## RHTO_06625 (Ribonucleoprotein), Rhodotorula toruloides

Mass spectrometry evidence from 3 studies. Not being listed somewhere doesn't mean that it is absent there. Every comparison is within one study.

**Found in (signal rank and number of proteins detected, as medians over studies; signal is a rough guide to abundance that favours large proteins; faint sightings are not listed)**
- cultured cells | no. 440 of 2800 (3 studies, 140 to 480)

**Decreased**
- xylose vs glucose as sole carbon source — Rhodotorula toruloides CBS 14 cells grown in batch bioreactor cultures under nitrogen limitation — 1.7x (n=3)
- 120 h stationary phase vs 48 h exponential phase — Rhodotorula toruloides cells grown on xylose in batch bioreactors — 1.6x (n=3)